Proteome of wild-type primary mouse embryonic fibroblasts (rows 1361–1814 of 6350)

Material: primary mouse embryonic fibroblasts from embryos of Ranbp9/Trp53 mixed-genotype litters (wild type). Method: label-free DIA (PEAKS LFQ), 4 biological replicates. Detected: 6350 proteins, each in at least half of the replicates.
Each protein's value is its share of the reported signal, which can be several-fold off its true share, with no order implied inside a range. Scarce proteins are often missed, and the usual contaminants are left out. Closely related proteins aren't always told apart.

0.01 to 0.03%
ATP-binding cassette sub-family B member 6 (Abcb6)
ATP-binding cassette sub-family D member 3 (Abcd3)
Broad substrate specificity ATP-binding cassette transporter ABCG2 (Abcg2)
Acetyl-CoA carboxylase 1 (Acaca)
Short-chain specific acyl-CoA dehydrogenase, mitochondrial (Acads)
Short/branched chain specific acyl-CoA dehydrogenase, mitochondrial (Acadsb)
Cytoplasmic aconitate hydratase (Aco1)
Acyl-coenzyme A thioesterase 2, mitochondrial (Acot2)
Long-chain-fatty-acid--CoA ligase 4 (Acsl4)
Beta-actin-like protein 2 (Actbl2)
Alpha-actinin-3 (Actn3)
ADP-dependent glucokinase (Adpgk)
ADP-ribosylhydrolase ARH1 (Adprh)
Adenylosuccinate lyase (Adsl)
Arf-GAP domain and FG repeat-containing protein 1 (Agfg1)
Agrin (Agrn)
Cytosolic 10-formyltetrahydrofolate dehydrogenase (Aldh1l1)
Alpha-aminoadipic semialdehyde dehydrogenase (Aldh7a1)
4-trimethylaminobutyraldehyde dehydrogenase (Aldh9a1)
Fructose-bisphosphate aldolase C (Aldoc)
Dolichyl-phosphate beta-glucosyltransferase (Alg5)
Aly/REF export factor 2 (Alyref2)
Rabankyrin-5 (Ankfy1)
Anillin (Anln)
Annexin A11 (Anxa11)
AP-1 complex subunit gamma-1 (Ap1g1)
AP-1 complex subunit mu-1 (Ap1m1)
AP-3 complex subunit beta-1 (Ap3b1)
AP-3 complex subunit delta-1 (Ap3d1)
AP-3 complex subunit mu-1 (Ap3m1)
Acylamino-acid-releasing enzyme (Apeh)
MICOS complex subunit Mic26 (Apoo)
Amyloid-beta precursor protein (App)
Aquaporin-1 (Aqp1)
ADP-ribosylation factor 5 (Arf5)
Arginine and glutamate-rich protein 1 (Arglu1)
ADP-ribosylation factor-like protein 6-interacting protein 1 (Arl6ip1)
ADP-ribosylation factor-like protein 8B (Arl8b)
Actin-related protein 2/3 complex subunit 5-like protein (Arpc5l)
ATPase family AAA domain-containing protein 3A (Atad3a)
ATP synthase F(0) complex subunit g, mitochondrial (Atg5lrt)
Endoplasmic reticulum transmembrane helix translocase (Atp13a1)
Plasma membrane calcium-transporting ATPase 1 (Atp2b1)
Potassium-transporting ATPase subunit beta (Atp4b)
ATP synthase peripheral stalk subunit F6, mitochondrial (Atp5pf)
V-type proton ATPase subunit S1 (Atp6ap1)
V-type proton ATPase 116 kDa subunit a 1 (Atp6v0a1)
V-type proton ATPase subunit B, kidney isoform (Atp6v1b1)
V-type proton ATPase subunit E 1 (Atp6v1e1)
Branched-chain-amino-acid aminotransferase, cytosolic (Bcat1)
Bleomycin hydrolase (Blmh)
BRI3-binding protein (Bri3bp)
BMP/retinoic acid-inducible neural-specific protein 2 (Brinp2)
Bystin (Bysl)
eIF5-mimic protein 1 (Bzw2)
Calcium-binding protein 39 (Cab39)
Caveolae-associated protein 3 (Cavin3)
Core-binding factor subunit beta (Cbfb)
E3 SUMO-protein ligase CBX4 (Cbx4)
Coiled-coil domain-containing protein 124 (Ccdc124)
Cadherin-11 (Cdh11)
Centromere-associated protein E (Cenpe)
Choline/ethanolaminephosphotransferase 1 (Cept1)
Ceramide synthase 2 (Cers2)
Ceramide synthase 5 (Cers5)
Coiled-coil-helix-coiled-coil-helix domain-containing protein 2 (Chchd2)
Chromodomain-helicase-DNA-binding protein 4 (Chd4)
Calcium homeostasis endoplasmic reticulum protein (Cherp)
Charged multivesicular body protein 5 (Chmp5)
Cysteine and histidine-rich domain-containing protein 1 (Chordc1)
CDGSH iron-sulfur domain-containing protein 2 (Cisd2)
Cytoskeleton-associated protein 5 (Ckap5)
Methylosome subunit pICln (Clns1a)
Putative lipid scramblase CLPTM1 (Clptm1)
Clathrin light chain B (Cltb)
UMP-CMP kinase (Cmpk1)
Collagen alpha-1(III) chain (Col3a1)
Catechol O-methyltransferase (Comt)
COP9 signalosome complex subunit 3 (Cops3)
COP9 signalosome complex subunit 4 (Cops4)
COP9 signalosome complex subunit 7a (Cops7a)
Coronin-6 (Coro6)
Cytochrome c oxidase subunit 7C, mitochondrial (Cox7c)
Carnitine O-palmitoyltransferase 2, mitochondrial (Cpt2)
Tyrosine-protein kinase CSK (Csk)
Casein kinase II subunit alpha' (Csnk2a2)
Cleavage stimulation factor subunit 2 (Cstf2)
Cleavage stimulation factor subunit 3 (Cstf3)
C-terminal-binding protein 1 (Ctbp1)
Procathepsin L (Ctsl)
Cullin-3 (Cul3)
NADH-cytochrome b5 reductase 1 (Cyb5r1)
Cytoplasmic FMR1-interacting protein 2 (Cyfip2)
CYFIP-related Rac1 interactor B (Cyrib)
ATP-dependent RNA helicase DDX19A (Ddx19a)
Probable ATP-dependent RNA helicase DDX27 (Ddx27)
Density-regulated protein (Denr)
Derlin-1 (Derl1)
Dihydrofolate reductase (Dhfr)
DnaJ homolog subfamily B member 1 (Dnajb1)
DnaJ homolog subfamily C member 10 (Dnajc10)
Dynamin-2 (Dnm2)
Dolichol-phosphate mannosyltransferase subunit 1 (Dpm1)
Developmentally-regulated GTP-binding protein 2 (Drg2)
Cytoplasmic dynein 1 light intermediate chain 2 (Dync1li2)
Dynein light chain Tctex-type 1 (Dynlt1)
3-beta-hydroxysteroid-Delta(8),Delta(7)-isomerase (Ebp)
Enoyl-CoA delta isomerase 1, mitochondrial (Eci1)
Extracellular matrix protein 1 (Ecm1)
Proteasome adapter and scaffold protein ECM29 (Ecpas)
Elongation factor 1-alpha 2 (Eef1a2)
EH domain-containing protein 4 (Ehd4)
Translation initiation factor eIF2B subunit gamma (Eif2b3)
ER membrane protein complex subunit 1 (Emc1)
Mammalian ependymin-related protein 1 (Epdr1)
Erlin-2 (Erlin2)
Ermin (Ermn)
Persulfide dioxygenase ETHE1, mitochondrial (Ethe1)
Acyl-CoA (8-3)-desaturase (Fads1)
Fatty acid desaturase 3 (Fads3)
Protein Noxp20 (Fam114a1)
Protein FAM3C (Fam3c)
Protein FAM98A (Fam98a)
Fatty acyl-CoA reductase 1 (Far1)
Fibulin-1 (Fbln1)
Flap endonuclease 1 (Fen1)
Mitochondrial fission 1 protein (Fis1)
Peptidyl-prolyl cis-trans isomerase FKBP14 (Fkbp14)
Peptidyl-prolyl cis-trans isomerase FKBP8 (Fkbp8)
Leucine-rich repeat transmembrane protein FLRT2 (Flrt2)
Far upstream element (FUSE) binding protein 3 (Fubp3)
FUN14 domain-containing protein 2 (Fundc2)
RNA-binding protein FXR2 (Fxr2)
Frizzled-7 (Fzd7)
Galactokinase (Galk1)
Lysosomal acid glucosylceramidase (Gba1)
Glutamate--cysteine ligase regulatory subunit (Gclm)
Elongation factor G, mitochondrial (Gfm1)
Glutamine--fructose-6-phosphate aminotransferase [isomerizing] 1 (Gfpt1)
Gap junction alpha-1 protein (Gja1)
Glia maturation factor beta (Gmfb)
Guanine nucleotide-binding protein G(q) subunit alpha (Gnaq)
Guanine nucleotide-binding protein-like 3 (Gnl3)
Aspartate aminotransferase, cytoplasmic (Got1)
Glypican-1 (Gpc1)
COP9 signalosome complex subunit 1 (Gps1)
Phospholipid hydroperoxide glutathione peroxidase GPX4 (Gpx4)
Glutamate-rich WD repeat-containing protein 1 (Grwd1)
Glutathione reductase, mitochondrial (Gsr)
General transcription factor II-I (Gtf2i)
Beta-glucuronidase (Gusb)
H-2 class I histocompatibility antigen, L-D alpha chain (H2-L)
Histone H2A type 2-B (H2ac21)
HEAT repeat-containing protein 1 (Heatr1)
Beta-hexosaminidase subunit alpha (Hexa)
Beta-hexosaminidase subunit beta (Hexb)
Hepatocyte growth factor-regulated tyrosine kinase substrate (Hgs)
Adenosine 5'-monophosphoramidase HINT1 (Hint1)
Hexokinase-2 (Hk2)
Heme oxygenase 2 (Hmox2)
Heterogeneous nuclear ribonucleoprotein U-like protein 1 (Hnrnpul1)
Heat shock 70 kDa protein 13 (Hspa13)
Heat shock 70 kDa protein 14 (Hspa14)
Isoleucine--tRNA ligase, mitochondrial (Iars2)
Interferon-induced transmembrane protein 3 (Ifitm3)
Insulin-like growth factor-binding protein 7 (Igfbp7)
Protein Red (Ik)
Interleukin-1 receptor-like 1 (Il1rl1)
Inositol monophosphatase 1 (Impa1)
Probable E3 ubiquitin-protein ligase IRF2BPL (Irf2bpl)
Immunity-related GTPase family M protein 1 (Irgm1)
Integrin alpha-11 (Itga11)
Inosine triphosphate pyrophosphatase (Itpa)
Tyrosine-protein kinase JAK1 (Jak1)
KN motif and ankyrin repeat domain-containing protein 2 (Kank2)
BTB/POZ domain-containing protein KCTD12 (Kctd12)
ER lumen protein-retaining receptor 2 (Kdelr2)
ER lumen protein-retaining receptor 3 (Kdelr3)
Kinesin-like protein KIF1C (Kif1c)
Importin subunit alpha-3 (Kpna4)
Importin subunit alpha-7 (Kpna6)
KRR1 small subunit processome component homolog (Krr1)
Kinectin (Ktn1)
Laminin subunit gamma-1 (Lamc1)
Ragulator complex protein LAMTOR3 (Lamtor3)
Lysocardiolipin acyltransferase 1 (Lclat1)
Mitochondrial proton/calcium exchanger protein (Letm1)
Galectin-3-binding protein (Lgals3bp)
Legumain (Lgmn)
LIM and senescent cell antigen-like-containing domain protein 1 (Lims1)
Protein lin-7 homolog C (Lin7c)
Lamin-B2 (Lmnb2)
Leucine-rich repeat-containing protein 47 (Lrrc47)
Volume-regulated anion channel subunit LRRC8C (Lrrc8c)
Protein LSM12 (Lsm12)
U6 snRNA-associated Sm-like protein LSm2 (Lsm2)
U6 snRNA-associated Sm-like protein LSm4 (Lsm4)
Lanosterol synthase (Lss)
Leukotriene A-4 hydrolase (Lta4h)
Latent-transforming growth factor beta-binding protein 1 (Ltbp1)
Latent-transforming growth factor beta-binding protein 2 (Ltbp2)
Putative RNA-binding protein Luc7-like 2 (Luc7l2)
Leucine zipper protein 1 (Luzp1)
Cell growth-regulating nucleolar protein (Lyar)
Dolichyl-diphosphooligosaccharide--protein glycosyltransferase subunit MAGT1 (Magt1)
Mannosyl-oligosaccharide 1,2-alpha-mannosidase IB (Man1a2)
Microtubule-associated protein 1B (Map1b)
Dual specificity mitogen-activated protein kinase kinase 1 (Map2k1)
Mitogen-activated protein kinase kinase kinase 20 (Map3k20)
MAP7 domain-containing protein 1 (Map7d1)
Mitogen-activated protein kinase 3 (Mapk3)
Methionine adenosyltransferase 2 subunit beta (Mat2b)
Enoyl-[acyl-carrier-protein] reductase, mitochondrial (Mecr)
Methionine aminopeptidase 1 (Metap1)
Alpha-1,3-mannosyl-glycoprotein 2-beta-N-acetylglucosaminyltransferase (Mgat1)
Transport and Golgi organization protein 1 homolog (Mia3)
[F-actin]-monooxygenase MICAL1 (Mical1)
Protein MIX23 (Mix23)
Putative helicase MOV-10 (Mov10)
55 kDa erythrocyte membrane protein (Mpp1)
Large ribosomal subunit protein bL12m (Mrpl12)
Large ribosomal subunit protein uL2m (Mrpl2)
Small ribosomal subunit protein bS16m (Mrps16)
Small ribosomal subunit protein mS27 (Mrps27)
Small ribosomal subunit protein mS34 (Mrps34)
Methylsterol monooxygenase 1 (Msmo1)
Methionine-R-sulfoxide reductase B3, mitochondrial (Msrb3)
Metastasis-associated protein MTA2 (Mta2)
Mitochondrial amidoxime reducing component 2 (Mtarc2)
ATP synthase F(0) complex subunit 8 (Mtatp8)
Bifunctional methylenetetrahydrofolate dehydrogenase/cyclohydrolase, mitochondrial (Mthfd2)
Exosome RNA helicase MTR4 (Mtrex)
Matrix-remodeling-associated protein 7 (Mxra7)
c-Myc-binding protein (Mycbp)
Unconventional myosin-XVIIIa (Myo18a)
Nucleosome assembly protein 1-like 4 (Nap1l4)
Condensin complex subunit 2 (Ncaph)
Nuclear cap-binding protein subunit 1 (Ncbp1)
Nuclear receptor coactivator 5 (Ncoa5)
NADH dehydrogenase [ubiquinone] 1 alpha subcomplex subunit 7 (Ndufa7)
NADH dehydrogenase [ubiquinone] 1 alpha subcomplex assembly factor 2 (Ndufaf2)
NADH dehydrogenase [ubiquinone] 1 beta subcomplex subunit 11, mitochondrial (Ndufb11)
NADH dehydrogenase [ubiquinone] 1 beta subcomplex subunit 4 (Ndufb4)
NADH dehydrogenase [ubiquinone] 1 beta subcomplex subunit 7 (Ndufb7)
NADH dehydrogenase [ubiquinone] 1 beta subcomplex subunit 9 (Ndufb9)
NADH dehydrogenase [ubiquinone] iron-sulfur protein 4, mitochondrial (Ndufs4)
NADH dehydrogenase [ubiquinone] iron-sulfur protein 5 (Ndufs5)
NADH dehydrogenase [ubiquinone] iron-sulfur protein 7, mitochondrial (Ndufs7)
NADH dehydrogenase [ubiquinone] iron-sulfur protein 8, mitochondrial (Ndufs8)
Adaptin ear-binding coat-associated protein 1 (Necap1)
Neudesin (Nenf)
Nexilin (Nexn)
NFU1 iron-sulfur cluster scaffold homolog, mitochondrial (Nfu1)
Protein NipSnap homolog 3B (Nipsnap3b)
Neurolysin, mitochondrial (Nln)
Glycylpeptide N-tetradecanoyltransferase 1 (Nmt1)
Nucleolar protein 6 (Nol6)
Nucleolar protein 16 (Nop16)
Nuclear protein localization protein 4 homolog (Nploc4)
Nardilysin (Nrdc)
5'(3')-deoxyribonucleotidase, cytosolic type (Nt5c)
Nuclear pore complex protein Nup107 (Nup107)
Nuclear pore complex protein Nup133 (Nup133)
Nuclear pore complex protein Nup155 (Nup155)
Nuclear pore complex protein Nup160 (Nup160)
Nucleoporin 205 (Nup205)
Nucleoredoxin (Nxn)
UDP-N-acetylglucosamine--peptide N-acetylglucosaminyltransferase 110 kDa subunit (Ogt)
Oxysterol-binding protein-related protein 5 (Osbpl5)
Oligosaccharyltransferase complex subunit OSTC (Ostc)
Osteoclast-stimulating factor 1 (Ostf1)
Serine/threonine-protein kinase OSR1 (Oxsr1)
Polyadenylate-binding protein-interacting protein 1 (Paip1)
Poly [ADP-ribose] polymerase 1 (Parp1)
PEST proteolytic signal-containing nuclear protein (Pcnp)
Prenylcysteine oxidase 1 (Pcyox1)
Programmed cell death protein 10 (Pdcd10)
Protein RRP5 homolog (Pdcd11)
Platelet-derived growth factor receptor beta (Pdgfrb)
Proline-, glutamic acid- and leucine-rich protein 1 (Pelp1)
Phosphatidylinositol transfer protein alpha isoform (Pitpna)
Polycystin-2 (Pkd2)
Lysosomal phospholipase A and acyltransferase (Pla2g15)
Phospholipase A-2-activating protein (Plaa)
Putative phospholipase B-like 2 (Plbd2)
1-phosphatidylinositol 4,5-bisphosphate phosphodiesterase beta-3 (Plcb3)
Procollagen-lysine,2-oxoglutarate 5-dioxygenase 2 (Plod2)
Proteolipid protein 2 (Plp2)
Plexin-B2 (Plxnb2)
Mitochondrial-processing peptidase subunit alpha (Pmpca)
Mitochondrial-processing peptidase subunit beta (Pmpcb)
Polymerase delta-interacting protein 2 (Poldip2)
Nuclear envelope pore membrane protein POM 121 (Pom121)
Serum paraoxonase/lactonase 3 (Pon3)
Processing of 1, ribonuclease P/MRP family, (S. cerevisiae) (Pop1)
Liprin-beta-1 (Ppfibp1)
Liprin-beta-2 (Ppfibp2)
Peptidyl-prolyl cis-trans isomerase-like 1 (Ppil1)
Protein phosphatase 1 regulatory subunit 12A (Ppp1r12a)
Protein phosphatase 1 regulatory subunit 14B (Ppp1r14b)
Serine/threonine-protein phosphatase 2A 56 kDa regulatory subunit (Ppp2r5d)
Serine/threonine-protein phosphatase 6 catalytic subunit (Ppp6c)
Polyglutamine-binding protein 1 (Pqbp1)
cAMP-dependent protein kinase type II-alpha regulatory subunit (Prkar2a)
Protein arginine N-methyltransferase 5 (Prmt5)
U4/U6 small nuclear ribonucleoprotein Prp3 (Prpf3)
Protein PRRC2A (Prrc2a)
26S proteasome non-ATPase regulatory subunit 9 (Psmd9)
Proteasome activator complex subunit 2 (Psme2)
Paraspeckle component 1 (Pspc1)
Small ribosomal subunit protein mS39 (Ptcd3)
Prostaglandin reductase 1 (Ptgr1)
Serine/threonine-protein phosphatase 2A activator (Ptpa)
Tyrosine-protein phosphatase non-receptor type 1 (Ptpn1)
Tyrosine-protein phosphatase non-receptor type 11 (Ptpn11)
Pumilio homolog 3 (Pum3)
Transcriptional regulator protein Pur-beta (Purb)
Glycogen phosphorylase, brain form (Pygb)
Partner of Y14 and mago (Pym1)
Uncharacterized protein C1orf198 homolog (Q8C3W1)
Ras-related protein Rab-23 (Rab23)
Ras-related protein Rab-25 (Rab25)
Ras-related protein Rab-31 (Rab31)
Ras-related protein Rab-35 (Rab35)
Ras-related protein Rab-8A (Rab8a)
Double-strand-break repair protein rad21 homolog (Rad21)
mRNA export factor (Rae1)
Ras-related protein Rap-1A (Rap1a)
Ras GTPase-activating protein 3 (Rasa3)
Splicing factor 45 (Rbm17)
RNA-binding motif, single-stranded-interacting protein 2 (Rbms2)
RNA-binding motif, single-stranded-interacting protein 3 (Rbms3)
Retinol dehydrogenase 11 (Rdh11)
Rho-related GTP-binding protein RhoG (Rhog)
Rho-associated protein kinase 2 (Rock2)
Replication protein A 70 kDa DNA-binding subunit (Rpa1)
Ribosome production factor 2 homolog (Rpf2)
Ras-related GTP-binding protein A (Rraga)
Ras-related protein R-Ras2 (Rras2)
Ribonucleoside-diphosphate reductase large subunit (Rrm1)
RRP12-like protein (Rrp12)
Scaffold attachment factor B1 (Safb)
Ribosome maturation protein SBDS (Sbds)
Secretory carrier-associated membrane protein 3 (Scamp3)
Retinoid-inducible serine carboxypeptidase (Scpep1)
Succinate dehydrogenase cytochrome b560 subunit, mitochondrial (Sdhc)
Protein transport protein Sec24A (Sec24a)
SEC24 homolog B, COPII coat complex component (Sec24b)
Protein sel-1 homolog 1 (Sel1l)
Septin-5 (Septin5)
Septin-8 (Septin8)
Actin-histidine N-methyltransferase (Setd3)
Splicing factor 3A subunit 2 (Sf3a2)
Splicing factor 3B subunit 4 (Sf3b4)
SH3 domain-binding glutamic acid-rich-like protein 3 (Sh3bgrl3)
SH3 domain-containing kinase-binding protein 1 (Sh3kbp1)
Superkiller complex protein 2 (Skic2)
Solute carrier family 12 member 4 (Slc12a4)
Neutral amino acid transporter B(0) (Slc1a5)
Mitochondrial carnitine/acylcarnitine carrier protein (Slc25a20)
Equilibrative nucleoside transporter 1 (Slc29a1)
Zinc transporter 7 (Slc30a7)
Choline transporter-like protein 2 (Slc44a2)
SWI/SNF-related matrix-associated actin-dependent regulator of chromatin subfamily A member 4 (Smarca4)
SWI/SNF complex subunit SMARCC1 (Smarcc1)
SWI/SNF-related matrix-associated actin-dependent regulator of chromatin subfamily E member 1 (Smarce1)
Structural maintenance of chromosomes protein 2 (Smc2)
Structural maintenance of chromosomes flexible hinge domain-containing protein 1 (Smchd1)
U5 small nuclear ribonucleoprotein 40 kDa protein (Snrnp40)
Sorting nexin-12 (Snx12)
Sorting nexin-4 (Snx4)
Sterol O-acyltransferase 1 (Soat1)
Protein SON (Son)
Sorbin and SH3 domain-containing protein 1 (Sorbs1)
Osteopontin (Spp1)
Spectrin alpha chain, erythrocytic 1 (Spta1)
Serine palmitoyltransferase 2 (Sptlc2)
Sulfide:quinone oxidoreductase, mitochondrial (Sqor)
Signal recognition particle subunit SRP54 (Srp54)
Signal transducer and activator of transcription 1 (Stat1)
Signal transducer and activator of transcription 3 (Stat3)
Stathmin-2 (Stmn2)
Stomatin-like protein 2, mitochondrial (Stoml2)
Stimulated by retinoic acid gene 8 protein (Stra8)
Striatin-3 (Strn3)
E3 ubiquitin-protein ligase CHIP (Stub1)
Syntaxin-7 (Stx7)
Succinate--CoA ligase [GDP-forming] subunit beta, mitochondrial (Suclg2)
Small ubiquitin-related modifier 1 (Sumo1)
SUN domain-containing protein 2 (Sun2)
Switch-associated protein 70 (Swap70)
Tubulin-folding cofactor B (Tbcb)
Transcription elongation factor A protein 1 (Tcea1)
Transcription elongation regulator 1 (Tcerg1)
Treacle protein (Tcof1)
THUMP domain-containing protein 1 (Thumpd1)
Nucleolysin TIAR (Tial1)
Mitochondrial import inner membrane translocase subunit TIM44 (Timm44)
Mitochondrial import inner membrane translocase subunit TIM50 (Timm50)
Tight junction protein 1 (Tjp1)
Talin-2 (Tln2)
Transmembrane emp24 domain-containing protein 4 (Tmed4)
Voltage-gated monoatomic cation channel TMEM109 (Tmem109)
Transmembrane protein 126A (Tmem126a)
Transmembrane protein 214 (Tmem214)
Mitochondrial import receptor subunit TOM22 homolog (Tomm22)
DNA topoisomerase I, mitochondrial (Top1mt)
DNA topoisomerase 2-beta (Top2b)
Trophoblast glycoprotein (Tpbg)
Tumor protein D52 (Tpd52)
Transformer-2 protein homolog alpha (Tra2a)
Translocating chain-associated membrane protein 1 (Tram1)
Trafficking protein particle complex subunit 3 (Trappc3)
Tubulin--tyrosine ligase-like protein 12 (Ttll12)
Tubulin beta-3 chain (Tubb3)
Alpha-taxilin (Txlna)
Thioredoxin domain-containing protein 17 (Txndc17)
Thioredoxin domain-containing protein 9 (Txndc9)
U2 snRNP-associated SURP motif-containing protein (U2surp)
NEDD8-activating enzyme E1 catalytic subunit (Uba3)
Ubiquitin-like modifier-activating enzyme 6 (Uba6)
Ubiquitin-conjugating enzyme E2 D2B (Ube2d2b)
Ubiquitin-conjugating enzyme E2 variant 1 (Ube2v1)
Ubiquitin-conjugating enzyme E2 Z (Ube2z)
Ubiquitin-like protein 4A (Ubl4a)
Ubiquitin-like protein 5 (Ubl5)
Ubiquitin-like protein 5 (Ubl5b)
Ubiquilin-2 (Ubqln2)
E3 ubiquitin-protein ligase UBR4 (Ubr4)
Ubiquitin carboxyl-terminal hydrolase isozyme L5 (Uchl5)
Ubiquitin recognition factor in ER-associated degradation protein 1 (Ufd1)
Ubiquitin-fold modifier 1 (Ufm1)
Ufm1-specific protease 2 (Ufsp2)
Cytochrome b-c1 complex subunit 8 (Uqcrq)
Ubiquitin carboxyl-terminal hydrolase 39 (Usp39)
Ubiquitin carboxyl-terminal hydrolase 7 (Usp7)
Ubiquitin carboxyl-terminal hydrolase 9X (Usp9x)
Ubiquitin carboxyl-terminal hydrolase 9Y (Usp9y)
Utrophin (Utrn)
UV radiation resistance-associated protein (Uvrag)
Vesicle-associated membrane protein 8 (Vamp8)
Vascular cell adhesion protein 1 (Vcam1)
Vacuolar protein-sorting-associated protein 25 (Vps25)
Vacuolar protein sorting-associated protein 26A (Vps26a)
WW domain-binding protein 11 (Wbp11)
WD repeat and FYVE domain-containing protein 1 (Wdfy1)
Ribosome biogenesis protein WDR12 (Wdr12)
WD repeat-containing protein 18 (Wdr18)
WD repeat domain 36 (Wdr36)
Protein wntless homolog (Wls)
Xaa-Pro aminopeptidase 1 (Xpnpep1)
Synaptobrevin homolog YKT6 (Ykt6)
Zinc finger CCCH domain-containing protein 15 (Zc3h15)
Zinc finger CCCH domain-containing protein 18 (Zc3h18)